== Neurospora crassa SGS-domain-containing protein (NCU01118) ==

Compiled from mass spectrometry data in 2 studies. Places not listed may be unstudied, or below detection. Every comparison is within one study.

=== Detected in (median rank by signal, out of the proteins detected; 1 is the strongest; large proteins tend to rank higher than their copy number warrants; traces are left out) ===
• mycelium; #1600 of 3600 (1 study)
• cultured cells; #1900 of 3600 (1 study)
• conidia; #2400 of 3600 (1 study)